Homo sapiens F-box only protein 7 (FBXO7) (entries 1 to 218 of 436)

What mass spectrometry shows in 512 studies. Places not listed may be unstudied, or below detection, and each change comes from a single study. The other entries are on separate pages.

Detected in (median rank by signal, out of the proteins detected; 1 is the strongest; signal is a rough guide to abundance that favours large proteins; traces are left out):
bone marrow reticulocytes; rank 240 of 1700 (1 study)
blood; rank 190 of 950 (3 studies, 150 to 270)
reticulocytes; rank 210 of 1200 (1 study)
red blood cells; rank 160 of 550 (7 studies, 56 to 330)
colon cancer cells; rank 580 of 6100 (1 study)
infected red blood cells (Plasmodium falciparum with Homo sapiens); rank 420 of 1900 (1 study)
intervertebral disc; rank 420 of 1400 (1 study)
HEK293T cells (Homo sapiens with Severe acute respiratory syndrome coronavirus 2); rank 1000 of 5200 (1 study)
Merkel cell carcinoma xenograft tumor (Homo sapiens with Mus musculus); rank 1500 of 11000 (1 study)
mural thrombus; rank 620 of 1700 (1 study)
intervertebral disc (Homo sapiens with Mycobacterium tuberculosis); rank 580 of 1400 (1 study)
thrombus; rank 740 of 1800 (2 studies, 330 to 1100)
drain fluid; rank 720 of 1500 (1 study)
MFM223 and MDA-MB-231 cells; rank 1700 of 6900 (1 study)
surgical drain fluid; rank 890 of 1700 (1 study)
jejunal mucosa; rank 1800 of 6400 (1 study)
carotid atherosclerotic plaque; rank 1500 of 4400 (1 study)
glioma stem cells; rank 1900 of 7000 (3 studies, 1700 to 5400)
temporal artery; rank 1500 of 4200 (1 study)
vertebra; rank 1800 of 5700 (1 study)
skin organoid epidermis; rank 2000 of 7100 (1 study)
jejunal enteroids; rank 2000 of 6700 (1 study)
hematopoietic stem cells; rank 1400 of 3500 (1 study)
blood neutrophils; rank 1500 of 3500 (4 studies, 790 to 3500)
NCI-H1975 cells; rank 2200 of 7900 (1 study)
U-87 MG cells; rank 2100 of 7400 (3 studies, 1700 to 4400)
cardiac organoids; rank 2000 of 6600 (1 study)
DU145 cells; rank 2000 of 6000 (1 study)
skull; rank 1700 of 4200 (2 studies, 1400 to 2000)
germinal vesicle oocytes; rank 2000 of 6000 (1 study)
brain organoids (Homo sapiens with Oropouche virus); rank 1900 of 5200 (1 study)
iPSC-derived endothelial cells; rank 2200 of 6700 (1 study)
skeletal muscle; rank 1700 of 4200 (3 studies, 1100 to 2800)
HEK293A cells; rank 1800 of 4400 (1 study)
occipital artery; rank 1800 of 4200 (1 study)
mesangial cells; rank 2300 of 6800 (1 study)
hTERT RPE-1 cells; rank 2500 of 7800 (2 studies, 1600 to 3400)
SCaBER cells; rank 2100 of 5400 (1 study)
lentoid bodies; rank 2700 of 8700 (1 study)
PSN1 cells; rank 2700 of 8900 (1 study)
pelvis; rank 2100 of 5400 (1 study)
lymphoma cell lines; rank 2800 of 9100 (1 study)
skin; rank 2100 of 5100 (2 studies, 1500 to 2700)
SK-N-BE(2) cells; rank 2500 of 7600 (1 study)
melanoma; rank 2500 of 7400 (2 studies, 910 to 4100)
bone marrow stromal stem cells; rank 1800 of 3700 (1 study)
SW1990 cells; rank 2500 of 7000 (1 study)
meninges; rank 1700 of 3100 (1 study)
SK-MEL-28 cells; rank 2500 of 7000 (2 studies, 2000 to 3000)
HMy2.C1R cells; rank 2700 of 7700 (1 study)
blastocyst; rank 2300 of 5800 (1 study)
sonicate fluid; rank 1600 of 2700 (1 study)
LS174T cells; rank 2400 of 6000 (1 study)
DAOY cells; rank 2400 of 5900 (2 studies, 2200 to 2600)
MelJuSo cells; rank 2500 of 6700 (1 study)
SNU-387 cells; rank 2500 of 6300 (2 studies, 1600 to 3300)
HEK293T cells; rank 2600 of 7000 (23 studies, middle half 2100 to 3100)
cholangiocytes; rank 2700 of 7500 (1 study)
JHOC-5 cells; rank 2600 of 6900 (2 studies, 2100 to 3000)
NCH82 cells; rank 1600 of 2600 (1 study)
sperm; rank 2600 of 6800 (2 studies)
HMC3 cells; rank 2900 of 8200 (1 study)
diffuse intrinsic pontine glioma cells; rank 2000 of 3800 (1 study)
AML cells; rank 2600 of 6300 (2 studies, 1500 to 3600)
trophectoderm-like cells; rank 3000 of 8600 (1 study)
pancreatic cancer cells; rank 2800 of 7000 (2 studies, 2500 to 3000)
CaOV3 cells; rank 2300 of 5000 (1 study)
jejunal enterocytes; rank 2600 of 6200 (1 study)
Jurkat cells; rank 2700 of 6800 (9 studies, middle half 2300 to 3300)
iPSC-derived neurons; rank 3000 of 8100 (3 studies, 2200 to 3700)
osteosarcoma cells; rank 2800 of 7100 (1 study)
mobilized peripheral blood CD34+ cells; rank 3000 of 8300 (1 study)
anterior lens capsule; rank 2500 of 5500 (1 study)
SK-OV-3 cells; rank 2300 of 4900 (1 study)
SQ20B cells; rank 1900 of 3200 (1 study)
dermal fibroblasts; rank 2700 of 6400 (3 studies, 2000 to 3500)
osteoblasts; rank 2800 of 7100 (1 study)
CD8+ T cells; rank 1800 of 2900 (1 study)
lung; rank 2900 of 7300 (4 studies, 1600 to 5900)
SK-MEL-239 cells; rank 2300 of 4700 (1 study)
bone marrow mesenchymal stem cells; rank 2900 of 7100 (1 study)
H1299 cells; rank 3000 of 7500 (2 studies, 2200 to 3800)
IGROV1 cells; rank 2500 of 5200 (1 study)
NCI-H660 cells; rank 3300 of 9500 (1 study)
leukemic stem/progenitor cells; rank 3100 of 7800 (1 study)
WM239A cells; rank 2900 of 7200 (1 study)
CD4+ T cells; rank 3000 of 7700 (2 studies, 1700 to 4300)
brain endothelial cells; rank 3200 of 8500 (1 study)
dermal microvascular endothelial cells; rank 2900 of 6700 (2 studies, 2600 to 3100)
lung microvascular endothelial cells; rank 2400 of 4600 (1 study)
U2OS cells; rank 2900 of 6700 (12 studies, middle half 2400 to 3500)
giant cell tumor of bone cells; rank 3000 of 7000 (1 study)
OCI-AML2 cells; rank 1800 of 2700 (1 study)
brain; rank 2800 of 6300 (1 study)
skull bone marrow; rank 2300 of 4300 (1 study)
UPMM2 cells; rank 1900 of 3000 (1 study)
U937 cells; rank 2900 of 6400 (3 studies, 2300 to 3700)
KM12 cells; rank 2700 of 5500 (2 studies, 2600 to 2700)
H441 cells; rank 3200 of 7700 (2 studies, 1900 to 4400)
HepG2 cells; rank 3200 of 7800 (12 studies, middle half 2800 to 3900)
blood outgrowth endothelial cells; rank 3300 of 8300 (1 study)
A2780 cells; rank 3100 of 7300 (3 studies, 2500 to 3400)
HT-1080 cells; rank 3000 of 6600 (4 studies, 2600 to 3400)
JJN-3 cells; rank 3300 of 8400 (1 study)
OV81.2 cells; rank 3100 of 7200 (1 study)
aortic valve; rank 2300 of 3800 (1 study)
OCI-Ly1 cells; rank 3300 of 7900 (1 study)
DLD-1 cells; rank 3200 of 7800 (4 studies, 2800 to 4800)
liver endothelial cells; rank 3400 of 8400 (1 study)
aortic endothelial cells; rank 3400 of 8600 (1 study)
ES-2 cells; rank 2600 of 4800 (1 study)
skeletal muscle fibers; rank 2100 of 3200 (1 study)
liver; rank 2900 of 6100 (5 studies, 2700 to 3500)
SET-2 cells; rank 2900 of 5900 (1 study)
AC16 cells; rank 3000 of 6500 (2 studies, 2900 to 3100)
BLM cells; rank 3300 of 7700 (1 study)
PNT1A cells; rank 2700 of 5300 (1 study)
kidney endothelial cells; rank 3500 of 8500 (1 study)
OVSAHO cells; rank 2700 of 5000 (1 study)
endothelial colony forming cells; rank 3400 of 8300 (1 study)
HUVEC; rank 3300 of 7500 (4 studies, 2300 to 3800)
cardiac endothelial cells; rank 3500 of 8400 (1 study)
SNU-C5 cells (Homo sapiens with Escherichia coli); rank 3600 of 9100 (1 study)
lung endothelial cells; rank 3500 of 8500 (1 study)
SCC61 cells; rank 2200 of 3300 (1 study)
prostate cancer cells; rank 3700 of 9600 (1 study)
white matter; rank 3200 of 6900 (1 study)
NIH:OVCAR-3 cells; rank 2700 of 4900 (1 study)
myocardium; rank 3000 of 6000 (1 study)
brain microvascular endothelial cells; rank 2800 of 5100 (4 studies, 2500 to 3400)
intestinal epithelial cell monolayers; rank 2900 of 5500 (1 study)
medulloblastoma; rank 3300 of 7200 (1 study)
HEK293 Flp-In cells; rank 3600 of 8400 (1 study)
iPSC-derived dopaminergic neurons; rank 3600 of 8800 (1 study)
cultured cancer cells; rank 3600 of 8300 (1 study)
UT-7 cells; rank 3000 of 5900 (1 study)
ovarian tumor; rank 3700 of 8900 (1 study)
MOLT-4 cells; rank 2900 of 5600 (2 studies, 2700 to 3200)
MDA-MB-468 cells; rank 3200 of 6700 (3 studies, 3100 to 4800)
UPMM3 cells; rank 2200 of 3200 (1 study)
iPSC-derived macrophages; rank 3400 of 7200 (2 studies, 2400 to 4300)
mature monocyte-derived dendritic cells; rank 2400 of 3800 (1 study)
T cells; rank 2700 of 4800 (2 studies, 2600 to 2900)
SNU-C5 cells; rank 3500 of 8000 (1 study)
A431 cells; rank 3500 of 7900 (1 study)
MIA PaCa-2 cells; rank 3200 of 6500 (6 studies, 2800 to 3800)
MV4-11 cells; rank 3400 of 7000 (4 studies, 2200 to 4000)
glioblastoma cells; rank 3400 of 7200 (3 studies, 2300 to 4900)
organotypic epidermis; rank 3300 of 6700 (1 study)
A375R cells; rank 3000 of 5600 (1 study)
bone marrow mesenchymal stromal cells; rank 3100 of 5800 (1 study)
kidney tubulointerstitium; rank 3300 of 6800 (1 study)
urothelial tumor cells; rank 2500 of 3700 (1 study)
liver sinusoidal endothelial cells; rank 3400 of 6800 (1 study)
urothelial tumoroids; rank 2500 of 3800 (1 study)
cancer-associated fibroblasts; rank 3300 of 6700 (2 studies, 3000 to 3700)
BJ-5ta cells; rank 3300 of 6400 (1 study)
Hs 578T cells; rank 3000 of 5500 (1 study)
K562 cells; rank 3200 of 6200 (19 studies, middle half 2600 to 3500)
QBI-293 cells; rank 3400 of 7000 (1 study)
Caco-2 cells; rank 3500 of 7100 (2 studies, 2100 to 4900)
MM.1S cells; rank 3400 of 6800 (5 studies, 2900 to 4500)
dermal lymphatic endothelial cells; rank 2800 of 4600 (1 study)
SUM159PT cells; rank 3100 of 5600 (3 studies, 1800 to 3500)
SK-MEL-147 cells; rank 3700 of 8000 (1 study)
SaOS-2 cells; rank 3500 of 7000 (1 study)
CD8+ CAR-T cells; rank 3300 of 6400 (1 study)
iPSC-derived cardiomyocytes; rank 3900 of 8800 (2 studies, 3200 to 4700)
HEK293 cells; rank 3600 of 7100 (26 studies, middle half 3000 to 4000)
placenta barrier model; rank 3500 of 7000 (1 study)
UM-UC-3 cells; rank 2700 of 4100 (2 studies, 1800 to 3600)
dental pulp stem cells; rank 2800 of 4400 (1 study)
MEL202 R625G-DEG cells; rank 3800 of 7900 (1 study)
1321N1 cells; rank 4400 of 11000 (1 study)
A673 cells; rank 3300 of 5900 (2 studies, 2700 to 3800)
breast; rank 3600 of 7300 (1 study)
A375 cells; rank 3400 of 6300 (8 studies, middle half 2800 to 3800)
monocyte-derived mature dendritic cells; rank 2700 of 3900 (1 study)
A549 cells (Homo sapiens with Influenza A virus); rank 3600 of 7300 (2 studies, 3200 to 4100)
lung tumor; rank 3500 of 6800 (2 studies, 2900 to 4100)
HCT116 cells; rank 3500 of 6700 (17 studies, middle half 3300 to 4200)
Ewing sarcoma xenograft tumors (Homo sapiens with Mus musculus); rank 3200 of 5600 (1 study)
SiHa cells (Homo sapiens with Human papillomavirus type 16); rank 2700 of 3900 (1 study)
SCC13 cells; rank 2800 of 4400 (1 study)
kidney tubular epithelial cells; rank 4100 of 9200 (1 study)
induced neurons; rank 3800 of 7600 (3 studies, 2100 to 5600)
MCF-7 cells; rank 3500 of 6600 (13 studies, middle half 2900 to 4100)
MCF10A cells; rank 3700 of 7300 (4 studies, 3200 to 4100)
COR-L24 cells; rank 4000 of 8500 (1 study)
microglia; rank 3700 of 7200 (1 study)
enteroids; rank 3400 of 6300 (1 study)
cancer cell lines; rank 3500 of 6600 (1 study)
CD34+ bone marrow cells; rank 2800 of 4100 (1 study)
LS1034 cells; rank 3800 of 7900 (1 study)
peripheral blood leukemia cells; rank 3300 of 5700 (2 studies, 3200 to 3400)
colorectal cancer organoids; rank 3500 of 6400 (1 study)
articular chondrocytes; rank 3700 of 7200 (1 study)
NCI-H929 cells; rank 4000 of 8500 (1 study)
SK-BR-3 cells; rank 3300 of 5600 (1 study)
KCNR cells; rank 4100 of 8700 (1 study)
hepatic stellate cells; rank 3500 of 6400 (1 study)
myotubes; rank 3100 of 4800 (1 study)
THP-1 cells; rank 3400 of 5900 (3 studies, 1600 to 4000)
LM2 cells; rank 3800 of 7400 (1 study)
iPSC-derived microglia; rank 3600 of 6500 (1 study)
fibroblasts; rank 3700 of 6800 (3 studies, 2900 to 4400)
HT-29 cells; rank 4300 of 9100 (3 studies, 4100 to 5200)
LS180 cells; rank 4600 of 11000 (1 study)
A549 cells (Homo sapiens with Simian adenovirus Y25 with Severe acute respiratory syndrome coronavirus 2); rank 3600 of 6400 (1 study)
GAMG cells; rank 3700 of 7000 (2 studies, 3300 to 4100)
BT-474 cells; rank 3500 of 6100 (3 studies, 3100 to 3600)
cerebral organoids; rank 3900 of 7700 (2 studies, 2800 to 5100)
cervical squamous cell carcinoma cells; rank 3600 of 6300 (1 study)
MDA-MB-231 cells; rank 3600 of 6200 (11 studies, middle half 3100 to 4400)
TEX cells; rank 3700 of 6800 (1 study)
Flp-In 293 cells; rank 4000 of 7700 (1 study)
MEG-01 cells; rank 3900 of 7300 (2 studies, 3200 to 4600)
synovial fibroblasts; rank 3500 of 6000 (1 study)